**Protein content of human SH-4 melanoma cells [1-477 of 8110]**

SH-4 is a human melanoma cell line, classed by its supplier as derived from a metastasis. Cells were grown in RPMI medium with fetal bovine serum, harvested near confluence and lysed whole in urea for label-free data-independent acquisition mass spectrometry.

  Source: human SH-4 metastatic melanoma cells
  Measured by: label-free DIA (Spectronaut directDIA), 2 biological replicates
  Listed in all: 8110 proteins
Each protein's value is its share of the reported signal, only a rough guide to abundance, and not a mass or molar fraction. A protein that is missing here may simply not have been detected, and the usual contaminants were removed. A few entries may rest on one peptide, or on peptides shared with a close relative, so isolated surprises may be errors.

1. ACTG1, Actin, cytoplasmic 2  1.5%
2. H2BC12/H2BC12L/H2BC5/…, Histone H2B type 1-K  1.5%
3. H2AC20/H2AC18, Histone H2A type 2-C  1.5%
4. TUBA1B, Tubulin alpha-1B chain  1.1%
5. HSP90AB1, Heat shock protein HSP 90-beta  0.99%
6. GAPDH, Glyceraldehyde-3-phosphate dehydrogenase  0.97%
7. TUBB4B, Tubulin beta-4B chain  0.89%
8. VIM, Vimentin  0.88%
9. HSPB1, Heat shock protein beta-1  0.65%
10. EEF1A1, Elongation factor 1-alpha 1  0.6%
11. HSPE1, 10 kDa heat shock protein, mitochondrial  0.52%
12. YWHAZ, 14-3-3 protein zeta/delta  0.51%
13. ENO1, Alpha-enolase  0.5%
14. PGK1, Phosphoglycerate kinase 1  0.47%
15. HSPA8, Heat shock cognate 71 kDa protein  0.46%
16. PPIA, Peptidyl-prolyl cis-trans isomerase A  0.46%
17. H1-3, Histone H1.3  0.45%
18. ANXA5, Annexin A5  0.43%
19. PKM, Pyruvate kinase PKM  0.43%
20. ALDOA, Fructose-bisphosphate aldolase A  0.42%
21. YWHAB, 14-3-3 protein beta/alpha  0.41%
22. TUBB, Tubulin beta chain  0.39%
23. PFN1, Profilin-1  0.39%
24. H4C1, Histone H4  0.38%
25. LDHA, L-lactate dehydrogenase A chain  0.35%
26. LDHB, L-lactate dehydrogenase B chain  0.35%
27. NME2, Nucleoside diphosphate kinase B  0.34%
28. HSP90AA1, Heat shock protein HSP 90-alpha  0.34%
29. HSP90B1, Endoplasmin  0.33%
30. VAT1, Synaptic vesicle membrane protein VAT-1 homolog  0.33%
31. GSN, Gelsolin  0.32%
32. CFL1, Cofilin-1  0.32%
33. HSPA1A/HSPA1B, Heat shock 70 kDa protein 1A  0.31%
34. MDH2, Malate dehydrogenase, mitochondrial  0.3%
35. H3-3A, Histone H3.3  0.29%
36. LGALS3, Galectin-3  0.28%
37. HSPD1, 60 kDa heat shock protein, mitochondrial  0.28%
38. HNRNPA2B1, Heterogeneous nuclear ribonucleoproteins A2/B1  0.28%
39. ATP5F1A, ATP synthase F(1) complex subunit alpha, mitochondrial  0.27%
40. NPM1, Nucleophosmin  0.26%
41. RDX, Radixin  0.26%
42. HNRNPK, Heterogeneous nuclear ribonucleoprotein K  0.24%
43. HSPA9, Stress-70 protein, mitochondrial  0.24%
44. PRDX6, Peroxiredoxin-6  0.23%
45. TPI1, Triosephosphate isomerase  0.22%
46. HNRNPC, Heterogeneous nuclear ribonucleoproteins C1/C2  0.22%
47. CLIC1, Chloride intracellular channel protein 1  0.21%
48. NCL, Nucleolin  0.21%
49. POTEF, POTE ankyrin domain family member F  0.21%
50. SLC25A5, ADP/ATP translocase 2  0.21%
51. TUBB2A, Tubulin beta-2A chain  0.21%
52. TKT, Transketolase  0.2%
53. RAN, GTP-binding nuclear protein Ran  0.2%
54. ACTN2, Alpha-actinin-2  0.2%
55. CALM1/CALM2/CALM3, Calmodulin-1  0.19%
56. PRDX1, Peroxiredoxin-1  0.19%
57. RPLP1, Large ribosomal subunit protein P1  0.19%
58. DES, Desmin  0.19%
59. HSPA5, Endoplasmic reticulum chaperone BiP  0.19%
60. RPLP2, Large ribosomal subunit protein P2  0.19%
61. RPL4, Large ribosomal subunit protein uL4  0.18%
62. PTMA, Prothymosin alpha  0.18%
63. CALR, Calreticulin  0.17%
64. PDIA3, Protein disulfide-isomerase A3  0.17%
65. PCBP1, Poly(rC)-binding protein 1  0.17%
66. AHCY, Adenosylhomocysteinase  0.17%
67. ACTB, Actin, cytoplasmic 1  0.17%
68. EEF1G, Elongation factor 1-gamma  0.17%
69. MIF, Macrophage migration inhibitory factor  0.16%
70. EIF4A1, Eukaryotic initiation factor 4A-I  0.16%
71. EEF2, Elongation factor 2  0.16%
72. YWHAE, 14-3-3 protein epsilon  0.16%
73. BUB1, Mitotic checkpoint serine/threonine-protein kinase BUB1  0.16%
74. ATP5F1B, ATP synthase F(1) complex subunit beta, mitochondrial  0.16%
75. RPS27A, Ubiquitin-ribosomal protein eS31 fusion protein  0.16%
76. HNRNPA1, Heterogeneous nuclear ribonucleoprotein A1  0.15%
77. RPS25, Small ribosomal subunit protein eS25  0.15%
78. SLC3A2, Amino acid transporter heavy chain SLC3A2  0.15%
79. RPL31, Large ribosomal subunit protein eL31  0.15%
80. S100A11, Protein S100-A11  0.15%
81. LGALS1, Galectin-1  0.15%
82. HNRNPU, Heterogeneous nuclear ribonucleoprotein U  0.15%
83. FASN, Fatty acid synthase  0.15%
84. MDH1, Malate dehydrogenase, cytoplasmic  0.15%
85. LMNA, Prelamin-A/C  0.14%
86. PCBP2, Poly(rC)-binding protein 2  0.14%
87. RACK1, Small ribosomal subunit protein RACK1  0.14%
88. ARHGDIA, Rho GDP-dissociation inhibitor 1  0.14%
89. ACTN1, Alpha-actinin-1  0.14%
90. NONO, Non-POU domain-containing octamer-binding protein  0.14%
91. CTSB, Cathepsin B  0.14%
92. RPL30, Large ribosomal subunit protein eL30  0.14%
93. GSTO1, Glutathione S-transferase omega-1  0.14%
94. CALU, Calumenin  0.14%
95. RPL19, Large ribosomal subunit protein eL19  0.13%
96. PDIA4, Protein disulfide-isomerase A4  0.13%
97. RPS10, Small ribosomal subunit protein eS10  0.13%
98. RPL8, Large ribosomal subunit protein uL2  0.13%
99. PDIA6, Protein disulfide-isomerase A6  0.13%
100. IDH2, Isocitrate dehydrogenase [NADP], mitochondrial  0.13%
101. RPL23A, Large ribosomal subunit protein uL23  0.13%
102. CANX, Calnexin  0.13%
103. GSTP1, Glutathione S-transferase P  0.13%
104. CAVIN3, Caveolae-associated protein 3  0.13%
105. YWHAG, 14-3-3 protein gamma  0.13%
106. RPS18, Small ribosomal subunit protein uS13  0.13%
107. RPL27A, Large ribosomal subunit protein uL15  0.13%
108. KPNB1, Importin subunit beta-1  0.13%
109. RPS12, Small ribosomal subunit protein eS12  0.12%
110. HNRNPH1, Heterogeneous nuclear ribonucleoprotein H  0.12%
111. EIF4G3, Eukaryotic translation initiation factor 4 gamma 3  0.12%
112. SET, Protein SET  0.12%
113. RPL13A, Large ribosomal subunit protein uL13  0.12%
114. CRYAA, Alpha-crystallin A chain  0.12%
115. RPSA, Small ribosomal subunit protein uS2  0.12%
116. PPIB, Peptidyl-prolyl cis-trans isomerase B  0.12%
117. STOM, Stomatin  0.12%
118. RPS8, Small ribosomal subunit protein eS8  0.12%
119. CLTC, Clathrin heavy chain 1  0.12%
120. MSN, Moesin  0.12%
121. PGAM1, Phosphoglycerate mutase 1  0.12%
122. RPS7, Small ribosomal subunit protein eS7  0.11%
123. RPLP0, Large ribosomal subunit protein uL10  0.11%
124. STIP1, Stress-induced-phosphoprotein 1  0.11%
125. PARK7, Parkinson disease protein 7  0.11%
126. ALDH1A3, Retinaldehyde dehydrogenase 3  0.11%
127. HSPA4, Heat shock 70 kDa protein 4  0.11%
128. RPL35, Large ribosomal subunit protein uL29  0.11%
129. RPS3, Small ribosomal subunit protein uS3  0.11%
130. NME1, Nucleoside diphosphate kinase A  0.11%
131. RPS19, Small ribosomal subunit protein eS19  0.11%
132. VDAC1, Non-selective voltage-gated ion channel VDAC1  0.11%
133. RPL13, Large ribosomal subunit protein eL13  0.11%
134. TXN, Thioredoxin  0.11%
135. PABPC1, Polyadenylate-binding protein 1  0.11%
136. SFPQ, Splicing factor, proline- and glutamine-rich  0.11%
137. STMN1, Stathmin  0.11%
138. PRDX5, Peroxiredoxin-5, mitochondrial  0.11%
139. YWHAQ, 14-3-3 protein theta  0.11%
140. IDH1, Isocitrate dehydrogenase [NADP] cytoplasmic  0.11%
141. HNRNPD, Heterogeneous nuclear ribonucleoprotein D0  0.11%
142. UBA1, Ubiquitin-like modifier-activating enzyme 1  0.11%
143. RPS13, Small ribosomal subunit protein uS15  0.1%
144. RPL6, Large ribosomal subunit protein eL6  0.1%
145. RPS6, Small ribosomal subunit protein eS6  0.1%
146. RPS4Y1, Small ribosomal subunit protein eS4, Y isoform 1  0.1%
147. ARF1, ADP-ribosylation factor 1  0.1%
148. YBX1, Y-box-binding protein 1  0.1%
149. VCP, Transitional endoplasmic reticulum ATPase  0.1%
150. EIF5A, Eukaryotic translation initiation factor 5A-1  0.099%
151. SRSF2, Serine/arginine-rich splicing factor 2  0.098%
152. APRT, Adenine phosphoribosyltransferase  0.096%
153. RPS20, Small ribosomal subunit protein uS10  0.096%
154. RPS3A, Small ribosomal subunit protein eS1  0.096%
155. ANKHD1, Ankyrin repeat and KH domain-containing protein 1  0.096%
156. SRSF3, Serine/arginine-rich splicing factor 3  0.095%
157. ATP1A1, Sodium/potassium-transporting ATPase subunit alpha-1  0.095%
158. C1QBP, Complement component 1 Q subcomponent-binding protein, mitochondrial  0.095%
159. RPL11, Large ribosomal subunit protein uL5  0.095%
160. SRSF1, Serine/arginine-rich splicing factor 1  0.094%
161. PHB1, Prohibitin 1  0.093%
162. RPL7A, Large ribosomal subunit protein eL8  0.092%
163. RPL15, Large ribosomal subunit protein eL15  0.092%
164. PYGB, Glycogen phosphorylase, brain form  0.092%
165. PTBP1, Polypyrimidine tract-binding protein 1  0.091%
166. RPL18, Large ribosomal subunit protein eL18  0.091%
167. DDX17, Probable ATP-dependent RNA helicase DDX17  0.091%
168. FKBP4, Peptidyl-prolyl cis-trans isomerase FKBP4  0.09%
169. DPYSL5, Dihydropyrimidinase-related protein 5  0.09%
170. RPL35A, Large ribosomal subunit protein eL33  0.09%
171. ACTA2, Actin, aortic smooth muscle  0.09%
172. PRDX2, Peroxiredoxin-2  0.09%
173. ANP32A, Acidic leucine-rich nuclear phosphoprotein 32 family member A  0.09%
174. HNRNPM, Heterogeneous nuclear ribonucleoprotein M  0.089%
175. RPS2, Small ribosomal subunit protein uS5  0.089%
176. TBCA, Tubulin-specific chaperone A  0.089%
177. DDX39B, Spliceosome RNA helicase DDX39B  0.089%
178. UBE2L3, Ubiquitin-conjugating enzyme E2 L3  0.089%
179. MCAM, Cell surface glycoprotein MUC18  0.088%
180. HNRNPA3, Heterogeneous nuclear ribonucleoprotein A3  0.088%
181. TUBA3C/TUBA3D, Tubulin alpha-3C chain  0.087%
182. RPL12, Large ribosomal subunit protein uL11  0.087%
183. P4HB, Protein disulfide-isomerase  0.087%
184. FABP5, Fatty acid-binding protein 5  0.086%
185. RPL27, Large ribosomal subunit protein eL27  0.085%
186. VDAC2, Non-selective voltage-gated ion channel VDAC2  0.085%
187. GANAB, Neutral alpha-glucosidase AB  0.085%
188. ANKRD36/ANKRD36C/ANKRD36B, Ankyrin repeat domain-containing protein 36A  0.085%
189. TPM4, Tropomyosin alpha-4 chain  0.085%
190. RPL7, Large ribosomal subunit protein uL30  0.085%
191. GDI2, Rab GDP dissociation inhibitor beta  0.085%
192. PEBP1, Phosphatidylethanolamine-binding protein 1  0.085%
193. ACO2, Aconitate hydratase, mitochondrial  0.084%
194. MACROH2A1, Core histone macro-H2A.1  0.083%
195. DHX9, ATP-dependent RNA helicase A  0.083%
196. RAB7A, Ras-related protein Rab-7a  0.083%
197. RAC1, Ras-related C3 botulinum toxin substrate 1  0.082%
198. ATIC, Bifunctional purine biosynthesis protein ATIC  0.082%
199. CTSD, Cathepsin D  0.082%
200. PHB2, Prohibitin-2  0.081%
201. RPL9, Large ribosomal subunit protein uL6  0.081%
202. NAP1L1, Nucleosome assembly protein 1-like 1  0.081%
203. AKR1B1, Aldo-keto reductase family 1 member B1  0.081%
204. ILF3, Interleukin enhancer-binding factor 3  0.08%
205. EIF4H, Eukaryotic translation initiation factor 4H  0.08%
206. GOT2, Aspartate aminotransferase, mitochondrial  0.08%
207. HADHB, Trifunctional enzyme subunit beta, mitochondrial  0.079%
208. RPL18A, Large ribosomal subunit protein eL20  0.079%
209. TPM3, Tropomyosin alpha-3 chain  0.079%
210. ACTN4, Alpha-actinin-4  0.079%
211. KIF5B, Kinesin-1 heavy chain  0.078%
212. COX5A, Cytochrome c oxidase subunit 5A, mitochondrial  0.077%
213. SLC25A3, Solute carrier family 25 member 3  0.077%
214. GNB2, Guanine nucleotide-binding protein G(I)/G(S)/G(T) subunit beta-2  0.077%
215. CS, Citrate synthase, mitochondrial  0.076%
216. H2AC21, Histone H2A type 2-B  0.076%
217. RPS15A, Small ribosomal subunit protein uS8  0.076%
218. FAU, Ubiquitin-like FUBI-ribosomal protein eS30 fusion protein  0.076%
219. HADHA, Trifunctional enzyme subunit alpha, mitochondrial  0.076%
220. PCNA, Proliferating cell nuclear antigen  0.076%
221. XRCC6, X-ray repair cross-complementing protein 6  0.075%
222. ATOX1, Copper transport protein ATOX1  0.074%
223. HNRNPDL, Heterogeneous nuclear ribonucleoprotein D-like  0.074%
224. RPL36, Large ribosomal subunit protein eL36  0.074%
225. DUT, Deoxyuridine 5'-triphosphate nucleotidohydrolase, mitochondrial  0.074%
226. TMSB10, Thymosin beta-10  0.074%
227. RPS28, Small ribosomal subunit protein eS28  0.074%
228. RPL22, Large ribosomal subunit protein eL22  0.074%
229. FKBP1A, Peptidyl-prolyl cis-trans isomerase FKBP1A  0.074%
230. ILF2, Interleukin enhancer-binding factor 2  0.073%
231. NES, Nestin  0.073%
232. SNRPA, U1 small nuclear ribonucleoprotein A  0.072%
233. XRCC5, X-ray repair cross-complementing protein 5  0.071%
234. RAB11B, Ras-related protein Rab-11B  0.071%
235. S100A1, Protein S100-A1  0.071%
236. PSME1, Proteasome activator complex subunit 1  0.071%
237. TUBAL3, Tubulin alpha chain-like 3  0.071%
238. RPL17, Large ribosomal subunit protein uL22  0.071%
239. GPI, Glucose-6-phosphate isomerase  0.071%
240. RPS21, Small ribosomal subunit protein eS21  0.071%
241. PRDX3, Thioredoxin-dependent peroxide reductase, mitochondrial  0.07%
242. RPS14, Small ribosomal subunit protein uS11  0.07%
243. RHOA, Transforming protein RhoA  0.07%
244. KHSRP, Far upstream element-binding protein 2  0.07%
245. NACA, Nascent polypeptide-associated complex subunit alpha, muscle-specific form  0.07%
246. RPS5, Small ribosomal subunit protein uS7  0.069%
247. TRIM28, Transcription intermediary factor 1-beta  0.069%
248. SND1, Staphylococcal nuclease domain-containing protein 1  0.068%
249. H2BC26, Histone H2B type 3-B  0.068%
250. RPL3, Large ribosomal subunit protein uL3  0.068%
251. RPN1, Dolichyl-diphosphooligosaccharide--protein glycosyltransferase subunit 1  0.068%
252. CNBP, CCHC-type zinc finger nucleic acid binding protein  0.068%
253. RPL23, Large ribosomal subunit protein uL14  0.067%
254. TAF15, TATA-binding protein-associated factor 2N  0.067%
255. H2AZ1/H2AZ2, Histone H2A.Z  0.067%
256. TRAP1, Heat shock protein 75 kDa, mitochondrial  0.067%
257. CCT8, T-complex protein 1 subunit theta  0.067%
258. CCT4, T-complex protein 1 subunit delta  0.066%
259. OAT, Ornithine aminotransferase, mitochondrial  0.066%
260. S100A6, Protein S100-A6  0.066%
261. RANBP1, Ran-specific GTPase-activating protein  0.066%
262. CCT3, T-complex protein 1 subunit gamma  0.066%
263. PARP1, Poly [ADP-ribose] polymerase 1  0.065%
264. RPS4X, Small ribosomal subunit protein eS4, X isoform  0.065%
265. PSMA7, Proteasome subunit alpha type-7  0.065%
266. LRPPRC, Leucine-rich PPR motif-containing protein, mitochondrial  0.065%
267. MTHFD1, C-1-tetrahydrofolate synthase, cytoplasmic  0.065%
268. ACOT7, Cytosolic acyl coenzyme A thioester hydrolase  0.065%
269. PGD, 6-phosphogluconate dehydrogenase, decarboxylating  0.064%
270. RPS11, Small ribosomal subunit protein uS17  0.064%
271. PSAP, Prosaposin  0.064%
272. ANXA2, Annexin A2  0.064%
273. EFTUD2, 116 kDa U5 small nuclear ribonucleoprotein component  0.064%
274. SSBP1, Single-stranded DNA-binding protein, mitochondrial  0.064%
275. ACLY, ATP-citrate synthase  0.063%
276. AK2, Adenylate kinase 2, mitochondrial  0.063%
277. VARS1, Valine--tRNA ligase  0.062%
278. MANF, Mesencephalic astrocyte-derived neurotrophic factor  0.062%
279. MT-CO2, Cytochrome c oxidase subunit 2  0.062%
280. ERP29, Endoplasmic reticulum resident protein 29  0.062%
281. SPTBN1, Spectrin beta chain, non-erythrocytic 1  0.062%
282. ACTR3, Actin-related protein 3  0.062%
283. PUF60, Poly(U)-binding-splicing factor PUF60  0.061%
284. EEF1D, Elongation factor 1-delta  0.061%
285. ELOB, Elongin-B  0.06%
286. MATR3, Matrin-3  0.06%
287. HINT1, Adenosine 5'-monophosphoramidase HINT1  0.06%
288. EIF2S1, Eukaryotic translation initiation factor 2 subunit 1  0.06%
289. HYOU1, Hypoxia up-regulated protein 1  0.06%
290. TUFM, Elongation factor Tu, mitochondrial  0.06%
291. RPL38, Large ribosomal subunit protein eL38  0.06%
292. RPS9, Small ribosomal subunit protein uS4  0.06%
293. RPS16, Small ribosomal subunit protein uS9  0.059%
294. SNRPB, Small nuclear ribonucleoprotein-associated proteins B and B'  0.059%
295. RNH1, Ribonuclease inhibitor  0.059%
296. PTGES3, Prostaglandin E synthase 3  0.058%
297. EIF3H, Eukaryotic translation initiation factor 3 subunit H  0.058%
298. MTPN, Myotrophin  0.058%
299. ANTXR2, Anthrax toxin receptor 2  0.057%
300. TUBB6, Tubulin beta-6 chain  0.057%
301. EEF1B2, Elongation factor 1-beta  0.057%
302. COX7A2, Cytochrome c oxidase subunit 7A2, mitochondrial  0.057%
303. CBR1, Carbonyl reductase [NADPH] 1  0.057%
304. SMS, Spermine synthase  0.057%
305. NAXE, NAD(P)H-hydrate epimerase  0.056%
306. HDLBP, Vigilin  0.056%
307. RBBP4, Histone-binding protein RBBP4  0.056%
308. LMNB2, Lamin-B2  0.056%
309. MAN2C1, Alpha-mannosidase 2C1  0.056%
310. RPS26, Small ribosomal subunit protein eS26  0.056%
311. HM13, Signal peptide peptidase  0.056%
312. MCM3, DNA replication licensing factor MCM3  0.056%
313. HSPH1, Heat shock protein 105 kDa  0.056%
314. HNRNPF, Heterogeneous nuclear ribonucleoprotein F  0.056%
315. CUTA, Protein CutA  0.055%
316. RPL10, Large ribosomal subunit protein uL16  0.055%
317. SERBP1, SERPINE1 mRNA-binding protein 1  0.055%
318. ST13, Hsc70-interacting protein  0.055%
319. ATP1B3, Sodium/potassium-transporting ATPase subunit beta-3  0.055%
320. RPL10A, Large ribosomal subunit protein uL1  0.055%
321. EPHB4, Ephrin type-B receptor 4  0.055%
322. SNRPD3, Small nuclear ribonucleoprotein Sm D3  0.055%
323. RPL32, Large ribosomal subunit protein eL32  0.055%
324. SKP1, S-phase kinase-associated protein 1  0.054%
325. SEPTIN9, Septin-9  0.054%
326. GFM1, Elongation factor G, mitochondrial  0.054%
327. RPL28, Large ribosomal subunit protein eL28  0.054%
328. PDHA1, Pyruvate dehydrogenase E1 component subunit alpha, somatic form, mitochondrial  0.054%
329. SLC25A4, ADP/ATP translocase 1  0.054%
330. UBE2N, Ubiquitin-conjugating enzyme E2 N  0.054%
331. ANXA1, Annexin A1  0.054%
332. DSTN, Destrin  0.054%
333. HEXB, Beta-hexosaminidase subunit beta  0.053%
334. COX5B, Cytochrome c oxidase subunit 5B, mitochondrial  0.053%
335. RPL34, Large ribosomal subunit protein eL34  0.053%
336. PPP2CB, Serine/threonine-protein phosphatase 2A catalytic subunit beta isoform  0.053%
337. CAP1, Adenylyl cyclase-associated protein 1  0.053%
338. WDR1, WD repeat-containing protein 1  0.053%
339. UBE2V1, Ubiquitin-conjugating enzyme E2 variant 1  0.053%
340. ARPC4, Actin-related protein 2/3 complex subunit 4  0.053%
341. GLO1, Lactoylglutathione lyase  0.053%
342. BANF1, Barrier-to-autointegration factor  0.053%
343. S100A13, Protein S100-A13  0.053%
344. RPL29, Large ribosomal subunit protein eL29  0.053%
345. VDAC3, Non-selective voltage-gated ion channel VDAC3  0.052%
346. ENO2, Gamma-enolase  0.052%
347. ORC1, Origin recognition complex subunit 1  0.052%
348. HMGB1, High mobility group protein B1  0.052%
349. CSTB, Cystatin-B  0.052%
350. APEX1, DNA repair nuclease/redox regulator APEX1  0.052%
351. RAB2A, Ras-related protein Rab-2A  0.052%
352. SPTAN1, Spectrin alpha chain, non-erythrocytic 1  0.052%
353. NAP1L4, Nucleosome assembly protein 1-like 4  0.052%
354. EIF4B, Eukaryotic translation initiation factor 4B  0.051%
355. HLA-A, HLA class I histocompatibility antigen, A alpha chain  0.051%
356. SH3BGRL3, SH3 domain-binding glutamic acid-rich-like protein 3  0.051%
357. CCT2, T-complex protein 1 subunit beta  0.051%
358. ASH2L, Set1/Ash2 histone methyltransferase complex subunit ASH2  0.051%
359. ANXA6, Annexin A6  0.051%
360. PIR, Pirin  0.051%
361. IARS2, Isoleucine--tRNA ligase, mitochondrial  0.051%
362. HSD17B10, 3-hydroxyacyl-CoA dehydrogenase type-2  0.05%
363. CCT5, T-complex protein 1 subunit epsilon  0.05%
364. DECR1, 2,4-dienoyl-CoA reductase [(3E)-enoyl-CoA-producing], mitochondrial  0.05%
365. G6PD, Glucose-6-phosphate 1-dehydrogenase  0.05%
366. PRKDC, DNA-dependent protein kinase catalytic subunit  0.05%
367. RUVBL1, RuvB-like 1  0.05%
368. MCM7, DNA replication licensing factor MCM7  0.05%
369. PSMB2, Proteasome subunit beta type-2  0.05%
370. PLOD3, Multifunctional procollagen lysine hydroxylase and glycosyltransferase LH3  0.05%
371. CPOX, Oxygen-dependent coproporphyrinogen-III oxidase, mitochondrial  0.049%
372. PPP2R1A, Serine/threonine-protein phosphatase 2A 65 kDa regulatory subunit A alpha isoform  0.049%
373. SETX, Probable helicase senataxin  0.049%
374. PPP1CA, Serine/threonine-protein phosphatase PP1-alpha catalytic subunit  0.049%
375. NNT, NAD(P) transhydrogenase, mitochondrial  0.049%
376. ALDH9A1, 4-trimethylaminobutyraldehyde dehydrogenase  0.049%
377. PSMA1, Proteasome subunit alpha type-1  0.049%
378. RALY, RNA-binding protein Raly  0.048%
379. SYNCRIP, Heterogeneous nuclear ribonucleoprotein Q  0.048%
380. FDPS, Farnesyl pyrophosphate synthase  0.048%
381. CLTA, Clathrin light chain A  0.048%
382. NAMPT, Nicotinamide phosphoribosyltransferase  0.048%
383. TAGLN2, Transgelin-2  0.048%
384. SSB, Lupus La protein  0.048%
385. DDX3Y, ATP-dependent RNA helicase DDX3Y  0.048%
386. CSE1L, Exportin-2  0.048%
387. SUB1, Activated RNA polymerase II transcriptional coactivator p15  0.048%
388. GMPS, GMP synthase [glutamine-hydrolyzing]  0.048%
389. C1orf167, Uncharacterized protein C1orf167  0.047%
390. RPL14, Large ribosomal subunit protein eL14  0.047%
391. COMT, Catechol O-methyltransferase  0.047%
392. ARPC3, Actin-related protein 2/3 complex subunit 3  0.047%
393. SYNE1, Nesprin-1  0.047%
394. TALDO1, Transaldolase  0.047%
395. SRI, Sorcin  0.047%
396. CAND1, Cullin-associated NEDD8-dissociated protein 1  0.047%
397. DDX5, Probable ATP-dependent RNA helicase DDX5  0.047%
398. SRP9, Signal recognition particle 9 kDa protein  0.047%
399. TMPO, Lamina-associated polypeptide 2, isoform alpha  0.047%
400. CCT7, T-complex protein 1 subunit eta  0.047%
401. COX6B1, Cytochrome c oxidase subunit 6B1  0.046%
402. SH3RF1, E3 ubiquitin-protein ligase SH3RF1  0.046%
403. TFRC, Transferrin receptor protein 1  0.046%
404. H1-4, Histone H1.4  0.046%
405. UQCRC2, Cytochrome b-c1 complex subunit 2, mitochondrial  0.046%
406. SSR4, Translocon-associated protein subunit delta  0.046%
407. RPS17, Small ribosomal subunit protein eS17  0.046%
408. TPD52L2, Tumor protein D54  0.046%
409. IMMT, MICOS complex subunit MIC60  0.045%
410. CD81, CD81 antigen  0.045%
411. KMT2E, Inactive histone-lysine N-methyltransferase 2E  0.045%
412. ANKS1A, Ankyrin repeat and SAM domain-containing protein 1A  0.045%
413. DTYMK, Thymidylate kinase  0.045%
414. RBM12, RNA-binding protein 12  0.045%
415. SRSF7, Serine/arginine-rich splicing factor 7  0.045%
416. LAMP1, Lysosome-associated membrane glycoprotein 1  0.045%
417. FUBP1, Far upstream element-binding protein 1  0.045%
418. ETFA, Electron transfer flavoprotein subunit alpha, mitochondrial  0.045%
419. SUMO3, Small ubiquitin-related modifier 3  0.045%
420. GGH, Gamma-glutamyl hydrolase  0.045%
421. ATP6V1B2, V-type proton ATPase subunit B, brain isoform  0.045%
422. GPD2, Glycerol-3-phosphate dehydrogenase, mitochondrial  0.045%
423. PA2G4, Proliferation-associated protein 2G4  0.044%
424. PACSIN2, Protein kinase C and casein kinase substrate in neurons protein 2  0.044%
425. RPL26L1, Ribosomal protein uL24-like  0.044%
426. CTTN, Src substrate cortactin  0.044%
427. ATP5MG, ATP synthase F(0) complex subunit g, mitochondrial  0.044%
428. G3BP1, Ras GTPase-activating protein-binding protein 1  0.044%
429. NDUFA4, Cytochrome c oxidase subunit NDUFA4  0.044%
430. MAP4, Microtubule-associated protein 4  0.044%
431. MTHFD2, Bifunctional methylenetetrahydrofolate dehydrogenase/cyclohydrolase, mitochondrial  0.044%
432. CAPZA2, F-actin-capping protein subunit alpha-2  0.044%
433. SLC25A6, ADP/ATP translocase 3  0.044%
434. ELAVL1, ELAV-like protein 1  0.044%
435. QDPR, Dihydropteridine reductase  0.044%
436. SDCBP, Syntenin-1  0.044%
437. SRSF6, Serine/arginine-rich splicing factor 6  0.043%
438. CAD, Multifunctional protein CAD  0.043%
439. NDUFS3, NADH dehydrogenase [ubiquinone] iron-sulfur protein 3, mitochondrial  0.043%
440. UBE2K, Ubiquitin-conjugating enzyme E2 K  0.043%
441. SRSF9, Serine/arginine-rich splicing factor 9  0.043%
442. PSMA4, Proteasome subunit alpha type-4  0.043%
443. RAP1B, Ras-related protein Rap-1b  0.043%
444. DDOST, Dolichyl-diphosphooligosaccharide--protein glycosyltransferase 48 kDa subunit  0.043%
445. RTN4, Reticulon-4  0.043%
446. MARS1, Methionine--tRNA ligase, cytoplasmic  0.043%
447. ICAM1, Intercellular adhesion molecule 1  0.042%
448. MAT2B, Methionine adenosyltransferase 2 subunit beta  0.042%
449. RPL5, Large ribosomal subunit protein uL18  0.042%
450. ETF1, Eukaryotic peptide chain release factor subunit 1  0.042%
451. LMNB1, Lamin-B1  0.042%
452. HMGA1, High mobility group protein HMG-I/HMG-Y  0.042%
453. PRKCSH, Glucosidase 2 subunit beta  0.042%
454. HSP90AB4P, Putative heat shock protein HSP 90-beta 4  0.042%
455. UQCRC1, Cytochrome b-c1 complex subunit 1, mitochondrial  0.042%
456. ADH5, Alcohol dehydrogenase class-3  0.042%
457. MRPL12, Large ribosomal subunit protein bL12m  0.042%
458. EIF3C, Eukaryotic translation initiation factor 3 subunit C  0.042%
459. PSMA6, Proteasome subunit alpha type-6  0.042%
460. EIF2S2, Eukaryotic translation initiation factor 2 subunit 2  0.042%
461. MYL6B, Myosin light chain 6B  0.042%
462. ARPC5, Actin-related protein 2/3 complex subunit 5  0.042%
463. IMPDH2, Inosine-5'-monophosphate dehydrogenase 2  0.041%
464. PFKP, ATP-dependent 6-phosphofructokinase, platelet type  0.041%
465. NPEPPS, Puromycin-sensitive aminopeptidase  0.041%
466. PRKAR1A, cAMP-dependent protein kinase type I-alpha regulatory subunit  0.041%
467. PGLS, 6-phosphogluconolactonase  0.041%
468. MAPRE1, Microtubule-associated protein RP/EB family member 1  0.041%
469. CACYBP, Calcyclin-binding protein  0.041%
470. AHSA1, Activator of 90 kDa heat shock protein ATPase homolog 1  0.041%
471. CTSZ, Cathepsin Z  0.041%
472. SF3B2, Splicing factor 3B subunit 2  0.041%
473. TOMM22, Mitochondrial import receptor subunit TOM22 homolog  0.041%
474. PSMC6, 26S proteasome regulatory subunit 10B  0.04%
475. COX4I1, Cytochrome c oxidase subunit 4 isoform 1, mitochondrial  0.04%
476. SNRPGP15/SNRPG, Putative small nuclear ribonucleoprotein G-like protein 15  0.04%
477. UQCRFS1, Cytochrome b-c1 complex subunit Rieske, mitochondrial  0.04%

Histones, actin, tubulins and HSP90 lead the list, and the small heat shock protein HSPB1 and annexin A5 are also among the most abundant proteins. Glycolytic enzymes and 14-3-3 proteins are well represented.